Metabolites identified in feces of TH-Cre mice before DREADD agonist treatment

TH-Cre mice carried a virus encoding either an activating DREADD or a control construct aimed at neurons expressing tyrosine hydroxylase, the rate-limiting enzyme of catecholamine synthesis. Feces were collected before the mice received the DREADD agonist compound 21, so these samples serve as a pre-activation baseline. Extracts were analysed by reversed-phase LC-MS/MS.

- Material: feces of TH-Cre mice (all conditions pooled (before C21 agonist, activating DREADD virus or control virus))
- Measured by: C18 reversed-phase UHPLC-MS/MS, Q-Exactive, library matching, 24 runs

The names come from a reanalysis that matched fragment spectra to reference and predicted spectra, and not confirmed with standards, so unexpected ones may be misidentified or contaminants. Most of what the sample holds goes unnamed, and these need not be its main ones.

Phenylalanine: seen in 17 of 24 runs; 12-Ketolithocholic acid: seen in 14 of 24 runs; Tyrosine: seen in 4 of 24 runs; Tryptophan: seen in 3 of 24 runs; Diferuloylputrescine: seen in 2 of 24 runs; Equol: seen in 2 of 24 runs; Riboflavin: seen in 2 of 24 runs.

Besides aromatic amino acids and the bacterial secondary bile acid 12-ketolithocholic acid, some compounds probably trace back to plant-based chow. Equol is made by gut bacteria from the soy isoflavone daidzein. Diferuloylputrescine is a plant metabolite.